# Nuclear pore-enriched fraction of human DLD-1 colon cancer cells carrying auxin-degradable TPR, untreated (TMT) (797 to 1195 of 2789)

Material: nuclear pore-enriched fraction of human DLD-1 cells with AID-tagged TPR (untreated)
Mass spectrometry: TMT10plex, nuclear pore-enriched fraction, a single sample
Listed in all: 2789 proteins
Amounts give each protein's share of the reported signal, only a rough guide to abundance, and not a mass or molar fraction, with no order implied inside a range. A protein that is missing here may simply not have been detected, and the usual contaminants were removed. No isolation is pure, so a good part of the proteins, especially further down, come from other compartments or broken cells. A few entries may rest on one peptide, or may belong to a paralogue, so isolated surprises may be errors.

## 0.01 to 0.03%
Symbol,Protein,Annotated in
ABCE1,ATP-binding cassette sub-family E member 1,cytoplasm and mitochondrion
ABCF2,ATP-binding cassette sub-family F member 2,
ABI1,Abl interactor 1,cytoplasm and nucleus
ABRAXAS1,BRCA1-A complex subunit Abraxas 1,nucleus
ACAT1,"Acetyl-CoA acetyltransferase, mitochondrial",mitochondrion
ACTR1A,Alpha-centractin,cytoplasm and cytoskeleton
ACTR5,Actin-related protein 5,nucleus and cytoplasm
AFG3L2,Mitochondrial inner membrane m-AAA protease component AFG3L2,mitochondrion
AHCTF1,Protein ELYS,cytoplasm and nucleus
ALDH16A1,Aldehyde dehydrogenase family 16 member A1,
ANKRD11,Ankyrin repeat domain-containing protein 11,nucleus
AP2A1,AP-2 complex subunit alpha-1,cell membrane and membrane
AP2M1,AP-2 complex subunit mu,cell membrane and membrane
AP3M1,AP-3 complex subunit mu-1,Golgi and cytoplasmic vesicle membrane
APTX,Aprataxin,nucleus and nucleoplasm
ARGLU1,Arginine and glutamate-rich protein 1,nucleus and chromosome
ARHGAP17,Rho GTPase-activating protein 17,membrane and cytoplasm
ARID1B,AT-rich interactive domain-containing protein 1B,nucleus
ARID4A,AT-rich interactive domain-containing protein 4A,nucleus
ARPC3,Actin-related protein 2/3 complex subunit 3,cytoplasm and cytoskeleton
ASPH,Aspartyl/asparaginyl beta-hydroxylase,endoplasmic reticulum and sarcoplasmic reticulum membrane
ATP13A1,Endoplasmic reticulum transmembrane helix translocase,endoplasmic reticulum
ATP6V1A,V-type proton ATPase catalytic subunit A,cytoplasm and cytosol
AURKB,Aurora kinase B,nucleus and chromosome
BAP1,Ubiquitin carboxyl-terminal hydrolase BAP1,cytoplasm and nucleus
BARD1,BRCA1-associated RING domain protein 1,nucleus
BCCIP,BRCA2 and CDKN1A-interacting protein,nucleus and cytoplasm
BEND3,BEN domain-containing protein 3,nucleus and nucleolus
BLM,RecQ-like DNA helicase BLM,nucleus
BRD1,Bromodomain-containing protein 1,nucleus and chromosome
BRD4,Bromodomain-containing protein 4,nucleus and chromosome
BRD7,Bromodomain-containing protein 7,nucleus and chromosome
BRD9,Bromodomain-containing protein 9,nucleus
BRIX1,Ribosome biogenesis protein BRX1 homolog,nucleus and nucleolus
BRPF1,Peregrin,nucleus and chromosome
BSG,Basigin,melanosome and cell membrane
BTAF1,TATA-binding protein-associated factor 172,nucleus
BUD23,18S rRNA (guanine-N(7))-methyltransferase,nucleus and nucleoplasm
BUD31,Protein BUD31 homolog,nucleus
CAAP1,Caspase activity and apoptosis inhibitor 1,
CACYBP,Calcyclin-binding protein,nucleus and cytoplasm
CALR,Calreticulin,endoplasmic reticulum and cytoplasm
CAPRIN1,Caprin-1,cytoplasm and cytoplasmic ribonucleoprotein granule
CAST,Calpastatin,
CBX1,Chromobox protein homolog 1,nucleus
CBX2,Chromobox protein homolog 2,nucleus and chromosome
CBX4,E3 SUMO-protein ligase CBX4,nucleus
CC2D1A,Coiled-coil and C2 domain-containing protein 1A,cytoplasm and nucleus
CCNT1,Cyclin-T1,nucleus
CCT4,T-complex protein 1 subunit delta,cytoplasm and melanosome
CCT8,T-complex protein 1 subunit theta,cytoplasm and cytoskeleton
CDC20,Cell division cycle protein 20 homolog,cytoplasm and cytoskeleton
CDC27,Cell division cycle protein 27 homolog,nucleus and cytoplasm
CDCA8,Borealin,nucleus and nucleolus
CDCP1,CUB domain-containing protein 1,cell membrane and secreted
CDK1,Cyclin-dependent kinase 1,nucleus and cytoplasm
CDK12,Cyclin-dependent kinase 12,nucleus
CDK5RAP2,CDK5 regulatory subunit-associated protein 2,cytoplasm and cytoskeleton
CDK9,Cyclin-dependent kinase 9,nucleus and cytoplasm
CENPI,Centromere protein I,nucleus and chromosome
CENPU,Centromere protein U,cytoplasm and nucleus
CEP131,Centrosomal protein of 131 kDa,cytoplasm and cytoskeleton
CEP192,Centrosomal protein of 192 kDa,cytoplasm and cytoskeleton
CEP350,Centrosome-associated protein 350,cytoplasm and cytoskeleton
CHCHD3,MICOS complex subunit MIC19,mitochondrion and cytoplasm
CLIC1,Chloride intracellular channel protein 1,nucleus and cytoplasm
CLP1,Polyribonucleotide 5'-hydroxyl-kinase Clp1,nucleus
CMTR1,Cap-specific mRNA (nucleoside-2'-O-)-methyltransferase 1,nucleus
COBL,Protein cordon-bleu,cell membrane and cytoplasm
COIL,Coilin,nucleus and cajal body
COPB2,Coatomer subunit beta',cytoplasm and cytosol
CPSF3,Cleavage and polyadenylation specificity factor subunit 3,nucleus
CSNK1A1,Casein kinase I isoform alpha,cytoplasm and cytoskeleton
CSRP2,Cysteine and glycine-rich protein 2,nucleus
CSTF2T,Cleavage stimulation factor subunit 2 tau variant,nucleus
CTDSPL2,CTD small phosphatase-like protein 2,
CTNNBL1,Beta-catenin-like protein 1,nucleus and cytoplasm
CUL1,Cullin-1,
CUL3,Cullin-3,nucleus and Golgi
CWC27,Spliceosome-associated protein CWC27 homolog,nucleus
CWF19L2,CWF19-like protein 2,
CXXC1,CXXC-type zinc finger protein 1,nucleus
DAZAP1,DAZ-associated protein 1,cytoplasm and nucleus
DBT,"Lipoamide acyltransferase component of branched-chain alpha-keto acid dehydrogenase complex, mitochondrial",mitochondrion
DDOST,Dolichyl-diphosphooligosaccharide--protein glycosyltransferase 48 kDa subunit,endoplasmic reticulum
DDX10,Probable ATP-dependent RNA helicase DDX10,cytoplasm and nucleus
DDX42,ATP-dependent RNA helicase DDX42,cytoplasm and nucleus
DDX50,ATP-dependent RNA helicase DDX50,nucleus and nucleolus
DDX52,Probable ATP-dependent RNA helicase DDX52,nucleus and nucleolus
DDX54,ATP-dependent RNA helicase DDX54,nucleus and nucleolus
DENR,Density-regulated protein,cytoplasm
DHX16,Pre-mRNA-splicing factor ATP-dependent RNA helicase DHX16,nucleus and nucleoplasm
DHX33,ATP-dependent RNA helicase DHX33,nucleus and nucleolus
DHX38,Pre-mRNA-splicing factor ATP-dependent RNA helicase PRP16,nucleus
DHX57,Putative ATP-dependent RNA helicase DHX57,
DIP2B,Disco-interacting protein 2 homolog B,cell projection and dendrite
DLAT,"Dihydrolipoyllysine-residue acetyltransferase component of pyruvate dehydrogenase complex, mitochondrial",mitochondrion
DLST,"Dihydrolipoyllysine-residue succinyltransferase component of 2-oxoglutarate dehydrogenase complex, mitochondrial",mitochondrion and nucleus
DNAJB1,DnaJ homolog subfamily B member 1,cytoplasm and nucleus
DNAJC13,DnaJ homolog subfamily C member 13,early endosome and early endosome membrane
DNAJC2,DnaJ homolog subfamily C member 2,nucleus and cytoplasm
DNTTIP1,Deoxynucleotidyltransferase terminal-interacting protein 1,nucleus
DOCK7,Dedicator of cytokinesis protein 7,cell projection and axon
DOCK9,Dedicator of cytokinesis protein 9,endomembrane system
DOT1L,"Histone-lysine N-methyltransferase, H3 lysine-79 specific",nucleus
DST,Dystonin,cytoplasm and cytoskeleton
DYNC1I2,Cytoplasmic dynein 1 intermediate chain 2,cytoplasm and cytoskeleton
DYNC1LI1,Cytoplasmic dynein 1 light intermediate chain 1,cytoplasm and chromosome
EDF1,Endothelial differentiation-related factor 1,cytoplasm and nucleus
EEFSEC,Selenocysteine-specific elongation factor,cytoplasm and nucleus
EHMT2,Histone-lysine N-methyltransferase EHMT2,nucleus and chromosome
EIF3A,Eukaryotic translation initiation factor 3 subunit A,cytoplasm
EIF6,Eukaryotic translation initiation factor 6,cytoplasm and nucleus
ELAVL1,ELAV-like protein 1,cytoplasm and nucleus
ENO1,Alpha-enolase,cytoplasm and cell membrane
EPB41L1,Band 4.1-like protein 1,cytoplasm and cytoskeleton
EPC2,Enhancer of polycomb homolog 2,nucleus
EPCAM,Epithelial cell adhesion molecule,lateral cell membrane and cell junction
EPS8L2,Epidermal growth factor receptor kinase substrate 8-like protein 2,cytoplasm and cell projection
ERLIN2,Erlin-2,endoplasmic reticulum
ESYT1,Extended synaptotagmin-1,endoplasmic reticulum and cell membrane
EXOSC1,Exosome complex component CSL4,nucleus and nucleolus
EXOSC2,Exosome complex component RRP4,cytoplasm and nucleus
EXOSC3,Exosome complex component RRP40,cytoplasm and nucleus
EXOSC5,Exosome complex component RRP46,nucleus and nucleolus
EXOSC7,Exosome complex component RRP42,nucleus and nucleolus
EXOSC8,Exosome complex component RRP43,cytoplasm and nucleus
FAM120A,Constitutive coactivator of PPAR-gamma-like protein 1,cytoplasm and cell membrane
FAM169A,Soluble lamin-associated protein of 75 kDa,nucleus
FAM83D,Protein FAM83D,cytoplasm and cytoskeleton
FARP1,"FERM, ARHGEF and pleckstrin domain-containing protein 1",cell membrane and synapse
FASN,Fatty acid synthase,cytoplasm and melanosome
FLOT2,Flotillin-2,cell membrane and membrane
FNDC3A,Fibronectin type-III domain-containing protein 3A,Golgi
FNDC3B,Fibronectin type III domain-containing protein 3B,membrane
FRG1,Protein FRG1,nucleus and cajal body
FXR2,RNA-binding protein FXR2,cytoplasm and cytoplasmic ribonucleoprotein granule
G3BP2,Ras GTPase-activating protein-binding protein 2,cytoplasm and stress granule
GDF15,Growth/differentiation factor 15,secreted
GGH,Gamma-glutamyl hydrolase,secreted and extracellular space
GOLGA3,Golgin subfamily A member 3,cytoplasm and Golgi
GSN,Gelsolin,cytoplasm and cytoskeleton
GTF2E2,Transcription initiation factor IIE subunit beta,nucleus
GTF2F1,General transcription factor IIF subunit 1,nucleus
GTF3C3,General transcription factor 3C polypeptide 3,nucleus
GTPBP4,GTP-binding protein 4,nucleus and nucleolus
H2BC12,Histone H2B type 1-K,nucleus and chromosome
HACL1,2-hydroxyacyl-CoA lyase 1,peroxisome
HDLBP,Vigilin,cytoplasm and nucleus
HIP1R,Huntingtin-interacting protein 1-related protein,cytoplasm and perinuclear region
HNRNPDL,Heterogeneous nuclear ribonucleoprotein D-like,nucleus and cytoplasm
HNRNPH1,Heterogeneous nuclear ribonucleoprotein H,nucleus and nucleoplasm
HSP90AB1,Heat shock protein HSP 90-beta,cytoplasm and melanosome
HSPA14,Heat shock 70 kDa protein 14,cytoplasm and cytosol
HSPE1,"10 kDa heat shock protein, mitochondrial",mitochondrion
IGF2R,Cation-independent mannose-6-phosphate receptor,Golgi and endosome membrane
INCENP,Inner centromere protein,nucleus and chromosome
ISOC1,Isochorismatase domain-containing protein 1,
ITGB1,Integrin beta-1,cell membrane and cell projection
JADE3,Protein Jade-3,
JMJD1C,Probable JmjC domain-containing histone demethylation protein 2C,nucleus
JUNB,Transcription factor JunB,nucleus
KANSL1,KAT8 regulatory NSL complex subunit 1,nucleus and chromosome
KANSL3,KAT8 regulatory NSL complex subunit 3,nucleus and mitochondrion
KIN,DNA/RNA-binding protein KIN17,nucleus and cytoplasm
KLF5,Krueppel-like factor 5,nucleus
KLHDC4,Kelch domain-containing protein 4,
KLHL7,Kelch-like protein 7,nucleus and cytoplasm
KMT2A,Histone-lysine N-methyltransferase 2A,nucleus
KMT2C,Histone-lysine N-methyltransferase 2C,nucleus
KMT2D,Histone-lysine N-methyltransferase 2D,nucleus
KNL1,Outer kinetochore KNL1 complex subunit KNL1,nucleus and chromosome
KNOP1,Lysine-rich nucleolar protein 1,nucleus and nucleolus
KPNB1,Importin subunit beta-1,cytoplasm and nucleus
LAMB1,Laminin subunit beta-1,secreted and extracellular space
LAMB3,Laminin subunit beta-3,secreted and extracellular space
LBR,Delta(14)-sterol reductase LBR,nucleus and endoplasmic reticulum
LEO1,RNA polymerase-associated protein LEO1,nucleus
LGALS3,Galectin-3,cytoplasm and nucleus
LIG1,DNA ligase 1,nucleus
LIN54,Protein lin-54 homolog,nucleus
LRIF1,Ligand-dependent nuclear receptor-interacting factor 1,chromosome and nucleus
LRRC47,Leucine-rich repeat-containing protein 47,
LSR,Lipolysis-stimulated lipoprotein receptor,cell membrane and cell junction
LUC7L,Putative RNA-binding protein Luc7-like 1,
MACROH2A1,Core histone macro-H2A.1,nucleus and chromosome
MAGI1,"Membrane-associated guanylate kinase, WW and PDZ domain-containing protein 1",cell junction and tight junction
MAGI3,"Membrane-associated guanylate kinase, WW and PDZ domain-containing protein 3",cell membrane and cell junction
MBD3,Methyl-CpG-binding domain protein 3,nucleus and chromosome
MCM3AP,Germinal-center associated nuclear protein,nucleus and nuclear pore complex
MDC1,Mediator of DNA damage checkpoint protein 1,nucleus and chromosome
MDN1,Midasin,nucleus and nucleolus
MEAF6,Chromatin modification-related protein MEAF6,nucleus and nucleolus
MED13L,Mediator of RNA polymerase II transcription subunit 13-like,nucleus
MED15,Mediator of RNA polymerase II transcription subunit 15,cytoplasm and nucleus
MED20,Mediator of RNA polymerase II transcription subunit 20,nucleus
MED23,Mediator of RNA polymerase II transcription subunit 23,nucleus
MED24,Mediator of RNA polymerase II transcription subunit 24,nucleus
MED25,Mediator of RNA polymerase II transcription subunit 25,nucleus
MED29,Mediator of RNA polymerase II transcription subunit 29,nucleus
MOGS,Mannosyl-oligosaccharide glucosidase,endoplasmic reticulum
MORF4L1,Mortality factor 4-like protein 1,nucleus
MORF4L2,Mortality factor 4-like protein 2,nucleus
MPG,DNA-3-methyladenine glycosylase,cytoplasm and mitochondrion
MRGBP,MRG/MORF4L-binding protein,nucleus
MTA3,Metastasis-associated protein MTA3,nucleus and cytoplasm
MTHFD2,"Bifunctional methylenetetrahydrofolate dehydrogenase/cyclohydrolase, mitochondrial",mitochondrion
NCAPH,Condensin complex subunit 2,nucleus and cytoplasm
NCBP3,Nuclear cap-binding protein subunit 3,nucleus and cytoplasm
NFXL1,NF-X1-type zinc finger protein NFXL1,membrane
NHSL1,NHS-like protein 1,
NIFK,MKI67 FHA domain-interacting nucleolar phosphoprotein,nucleus and nucleolus
NKTR,NK-tumor recognition protein,cell membrane
NMT1,Glycylpeptide N-tetradecanoyltransferase 1,cytoplasm and cytosol
NOSIP,Nitric oxide synthase-interacting protein,cytoplasm and nucleus
NSMCE2,E3 SUMO-protein ligase NSE2,nucleus and chromosome
NUDT21,Cleavage and polyadenylation specificity factor subunit 5,nucleus and cytoplasm
NUP42,Nucleoporin NUP42,nucleus and nuclear pore complex
NUP85,Nuclear pore complex protein Nup85,nucleus and nuclear pore complex
ODF2,Outer dense fiber protein 2,cytoplasm and cytoskeleton
OGT,UDP-N-acetylglucosamine--peptide N-acetylglucosaminyltransferase 110 kDa subunit,nucleus and cytoplasm
OTUD4,OTU domain-containing protein 4,cytoplasm and nucleus
PALS1,Protein PALS1,Golgi and cell membrane
PATZ1,"POZ-, AT hook-, and zinc finger-containing protein 1",nucleus
PAXIP1,PAX-interacting protein 1,nucleus and chromosome
PCLAF,PCNA-associated factor,nucleus and cytoplasm
PCM1,Pericentriolar material 1 protein,cytoplasm and cytoskeleton
PDE4DIP,Myomegalin,Golgi and cytoplasm
PDIA3,Protein disulfide-isomerase A3,endoplasmic reticulum and melanosome
PDLIM7,PDZ and LIM domain protein 7,cytoplasm and cytoskeleton
PFN1,Profilin-1,cytoplasm and cytoskeleton
PHB1,Prohibitin 1,mitochondrion and nucleus
PHB2,Prohibitin-2,mitochondrion and cytoplasm
PHC2,Polyhomeotic-like protein 2,nucleus
PHF14,PHD finger protein 14,nucleus and chromosome
PHF2,Lysine-specific demethylase PHF2,nucleus and nucleolus
PIK3C2A,Phosphatidylinositol 4-phosphate 3-kinase C2 domain-containing subunit alpha,cell membrane and cytoplasmic vesicle
PKP4,Plakophilin-4,cell junction and desmosome
PLCB3,"1-phosphatidylinositol 4,5-bisphosphate phosphodiesterase beta-3",cytoplasm and membrane
PLXNB2,Plexin-B2,cell membrane
PNISR,Arginine/serine-rich protein PNISR,nucleus
PNO1,RNA-binding protein PNO1,nucleus and nucleolus
POLDIP3,Polymerase delta-interacting protein 3,nucleus and cytoplasm
POLR1C,DNA-directed RNA polymerases I and III subunit RPAC1,nucleus and nucleolus
POLR1F,DNA-directed RNA polymerase I subunit RPA43,nucleus and nucleolus
PPAN,Suppressor of SWI4 1 homolog,nucleus and nucleolus
PPIE,Peptidyl-prolyl cis-trans isomerase E,nucleus
PPIL4,Peptidyl-prolyl cis-trans isomerase-like 4,nucleus
PPP1CB,Serine/threonine-protein phosphatase PP1-beta catalytic subunit,cytoplasm and nucleus
PPP1R12C,Protein phosphatase 1 regulatory subunit 12C,cytoplasm and cytoskeleton
PQBP1,Polyglutamine-binding protein 1,nucleus and cytoplasmic granule
PRDX2,Peroxiredoxin-2,cytoplasm
PRKRIP1,PRKR-interacting protein 1,nucleus and nucleolus
PRPF38B,Pre-mRNA-splicing factor 38B,nucleus
PRRC2A,Protein PRRC2A,cytoplasm and nucleus
PTPRK,Receptor-type tyrosine-protein phosphatase kappa,cell junction and adherens junction
PUM3,Pumilio homolog 3,nucleus and nucleolus
PYCR1,"Pyrroline-5-carboxylate reductase 1, mitochondrial",mitochondrion
PYCR2,Pyrroline-5-carboxylate reductase 2,cytoplasm and mitochondrion
QSOX1,Sulfhydryl oxidase 1,Golgi and secreted
RAD23B,UV excision repair protein RAD23 homolog B,nucleus and cytoplasm
RAD51AP1,RAD51-associated protein 1,chromosome and nucleus
RBM10,RNA-binding protein 10,nucleus
RBMXL1,"RNA binding motif protein, X-linked-like-1",nucleus
RING1,E3 ubiquitin-protein ligase RING1,nucleus
RIOX2,Ribosomal oxygenase 2,nucleus and nucleolus
RNASEH2B,Ribonuclease H2 subunit B,nucleus
RNF2,E3 ubiquitin-protein ligase RING2,nucleus and cytoplasm
RPL12,Large ribosomal subunit protein uL11,cytoplasm
RPL24,Large ribosomal subunit protein eL24,cytoplasm
RPL7,Large ribosomal subunit protein uL30,cytoplasm
RPL9,Large ribosomal subunit protein uL6,cytoplasm
RPLP0,Large ribosomal subunit protein uL10,nucleus and cytoplasm
RPLP2,Large ribosomal subunit protein P2,
RPS14,Small ribosomal subunit protein uS11,cytoplasm and nucleus
RPS15,Small ribosomal subunit protein uS19,cytoplasm
RPS18,Small ribosomal subunit protein uS13,cytoplasm
RPS20,Small ribosomal subunit protein uS10,cytoplasm
RPS27A,Ubiquitin-ribosomal protein eS31 fusion protein,cytoplasm and nucleus
RPS6,Small ribosomal subunit protein eS6,cytoplasm and nucleus
RPS7,Small ribosomal subunit protein eS7,cytoplasm and cytoskeleton
RPS8,Small ribosomal subunit protein eS8,cytoplasm and membrane
RREB1,Ras-responsive element-binding protein 1,nucleus
RRP12,RRP12-like protein,nucleus and nucleolus
RSRC1,Serine/Arginine-related protein 53,nucleus and cytoplasm
RYBP,RING1 and YY1-binding protein,nucleus and cytoplasm
SAMM50,Sorting and assembly machinery component 50 homolog,mitochondrion and cytoplasm
SAP130,Histone deacetylase complex subunit SAP130,nucleus
SCAF11,Protein SCAF11,nucleus
SCRIB,Protein scribble homolog,cell membrane and cell junction
SEPTIN6,Septin-6,cytoplasm and cytoskeleton
SFSWAP,"Splicing factor, suppressor of white-apricot homolog",nucleus
SGPL1,Sphingosine-1-phosphate lyase 1,endoplasmic reticulum
SH3BGRL2,SH3 domain-binding glutamic acid-rich-like protein 2,nucleus
SH3D19,SH3 domain-containing protein 19,cytoplasm and nucleus
SH3PXD2B,SH3 and PX domain-containing protein 2B,cytoplasm and cell projection
SHMT2,"Serine hydroxymethyltransferase, mitochondrial",mitochondrion and cytoplasm
SHOC2,Leucine-rich repeat protein SHOC-2,cytoplasm and nucleus
SHROOM3,Protein Shroom3,cell junction and adherens junction
SKIC8,Superkiller complex protein 8,nucleus and cytoplasm
SLAIN2,SLAIN motif-containing protein 2,cytoplasm and cytoskeleton
SLC25A13,"Electrogenic aspartate/glutamate antiporter SLC25A13, mitochondrial",mitochondrion
SLC2A1,"Solute carrier family 2, facilitated glucose transporter member 1",cell membrane and melanosome
SLC3A2,Amino acid transporter heavy chain SLC3A2,apical cell membrane and cell membrane
SMARCB1,SWI/SNF-related matrix-associated actin-dependent regulator of chromatin subfamily B member 1,nucleus
SMARCD2,SWI/SNF-related matrix-associated actin-dependent regulator of chromatin subfamily D member 2,nucleus
SMNDC1,Survival of motor neuron-related-splicing factor 30,nucleus and cajal body
SNRPB2,U2 small nuclear ribonucleoprotein B'',nucleus
SNU13,NHP2-like protein 1,nucleus and nucleolus
SORBS2,Sorbin and SH3 domain-containing protein 2,cytoplasm and perinuclear region
SPATS2L,SPATS2-like protein,cytoplasm and nucleus
SPOUT1,28S rRNA (uridine-N(3))-methyltransferase,cytoplasm and cytoskeleton
SPTY2D1,Protein SPT2 homolog,nucleus and nucleolus
SRCAP,Helicase SRCAP,nucleus
SRPK1,SRSF protein kinase 1,cytoplasm and nucleus
SRSF5,Serine/arginine-rich splicing factor 5,nucleus
SRSF6,Serine/arginine-rich splicing factor 6,nucleus
STAG2,Cohesin subunit SA-2,nucleus and chromosome
STIP1,Stress-induced-phosphoprotein 1,cytoplasm and nucleus
SUV39H2,Histone-lysine N-methyltransferase SUV39H2,nucleus and chromosome
TAF10,Transcription initiation factor TFIID subunit 10,nucleus
TAF2,Transcription initiation factor TFIID subunit 2,nucleus
TAF3,Transcription initiation factor TFIID subunit 3,nucleus
TAX1BP1,Tax1-binding protein 1,cytoplasm and mitochondrion
TBL1XR1,F-box-like/WD repeat-containing protein TBL1XR1,nucleus
TBL2,Transducin beta-like protein 2,
TCF20,Transcription factor 20,nucleus
TFCP2,Alpha-globin transcription factor CP2,nucleus
TFRC,Transferrin receptor protein 1,cell membrane and melanosome
THBS1,Thrombospondin-1,secreted and cell surface
TJP3,Tight junction protein ZO-3,cell membrane and cell junction
TLK2,Serine/threonine-protein kinase tousled-like 2,nucleus and nucleoplasm
TMA16,Translation machinery-associated protein 16,nucleus
TNKS1BP1,182 kDa tankyrase-1-binding protein,nucleus and cytoplasm
TOR1AIP1,Torsin-1A-interacting protein 1,nucleus
TRAF4,TNF receptor-associated factor 4,cytoplasm and nucleus
TRIP12,E3 ubiquitin-protein ligase TRIP12,nucleus and nucleoplasm
TRMT1L,tRNA (guanine(27)-N(2))-dimethyltransferase,nucleus and nucleolus
TRMT6,tRNA (adenine(58)-N(1))-methyltransferase non-catalytic subunit TRM6,nucleus
TSR1,Pre-rRNA-processing protein TSR1 homolog,nucleus and nucleolus
TUBB6,Tubulin beta-6 chain,cytoplasm and cytoskeleton
TWF1,Twinfilin-1,cytoplasm and cytoskeleton
TXLNA,Alpha-taxilin,
TXLNG,Gamma-taxilin,nucleus and cytoplasm
UBN1,Ubinuclein-1,nucleus and nucleoplasm
UBN2,Ubinuclein-2,
UCHL5,Ubiquitin carboxyl-terminal hydrolase isozyme L5,cytoplasm and nucleus
UHRF2,E3 ubiquitin-protein ligase UHRF2,nucleus and chromosome
UIMC1,BRCA1-A complex subunit RAP80,nucleus
USP6NL,USP6 N-terminal-like protein,Golgi and cytoplasmic vesicle
UTP3,Something about silencing protein 10,nucleus and nucleolus
UTRN,Utrophin,postsynaptic cell membrane and cytoplasm
VILL,Villin-like protein,
VPS72,Vacuolar protein sorting-associated protein 72 homolog,nucleus
WAC,WW domain-containing adapter protein with coiled-coil,nucleus
WBP11,WW domain-binding protein 11,nucleus and cytoplasm
WDR48,WD repeat-containing protein 48,nucleus and cytoplasm
WDR70,WD repeat-containing protein 70,
WIPF2,WAS/WASL-interacting protein family member 2,cytoplasm and cytoskeleton
WIZ,Protein Wiz,nucleus
XPC,DNA repair protein complementing XP-C cells,nucleus and chromosome
XRN1,5'-3' exoribonuclease 1,cytoplasm
YARS1,"Tyrosine--tRNA ligase, cytoplasmic",cytoplasm and nucleus
YTHDC1,YTH domain-containing protein 1,nucleus
YTHDF2,YTH domain-containing family protein 2,cytoplasm and cytosol
YTHDF3,YTH domain-containing family protein 3,cytoplasm and cytosol
YWHAZ,14-3-3 protein zeta/delta,cytoplasm and melanosome
YY1,Transcriptional repressor protein YY1,nucleus
ZC3H14,Zinc finger CCCH domain-containing protein 14,nucleus and cytoplasm
ZC3H18,Zinc finger CCCH domain-containing protein 18,nucleus
ZC3HC1,Zinc finger C3HC-type protein 1,nucleus
ZMYM4,Zinc finger MYM-type protein 4,
ZNF280D,Zinc finger protein 280D,nucleus
ZNF326,DBIRD complex subunit ZNF326,nucleus
ZNF609,Zinc finger protein 609,nucleus
ZZZ3,ZZ-type zinc finger-containing protein 3,nucleus

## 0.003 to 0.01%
Symbol,Description,Annotated in
AGO2,Protein argonaute-2,cytoplasm and p-body
ARHGEF2,Rho guanine nucleotide exchange factor 2,cytoplasm and cytoskeleton
ATP6V1B2,"V-type proton ATPase subunit B, brain isoform",apical cell membrane and melanosome
BCOR,BCL-6 corepressor,nucleus
BRMS1L,Breast cancer metastasis-suppressor 1-like protein,nucleus
CTSD,Cathepsin D,lysosome and melanosome
EDC3,Enhancer of mRNA-decapping protein 3,cytoplasm and p-body
ERLIN1,Erlin-1,endoplasmic reticulum
GTF2F2,General transcription factor IIF subunit 2,nucleus
LIN7C,Protein lin-7 homolog C,cell membrane and basolateral cell membrane
MAGT1,Dolichyl-diphosphooligosaccharide--protein glycosyltransferase subunit MAGT1,cell membrane and endoplasmic reticulum
MRM3,"rRNA methyltransferase 3, mitochondrial",mitochondrion
NHERF2,Na(+)/H(+) exchange regulatory cofactor NHE-RF2,endomembrane system and nucleus
NSMCE3,Non-structural maintenance of chromosomes element 3 homolog,cytoplasm and nucleus
NUSAP1,Nucleolar and spindle-associated protein 1,cytoplasm and nucleus
P4HB,Protein disulfide-isomerase,endoplasmic reticulum and melanosome
PDLIM2,PDZ and LIM domain protein 2,cytoplasm and nucleus
RPL28,Large ribosomal subunit protein eL28,cytoplasm
SETX,Probable helicase senataxin,nucleus and nucleoplasm
SPECC1,Cytospin-B,nucleus and membrane
SRGAP1,SLIT-ROBO Rho GTPase-activating protein 1,
USP7,Ubiquitin carboxyl-terminal hydrolase 7,nucleus and cytoplasm
WDR12,Ribosome biogenesis protein WDR12,nucleus and nucleolus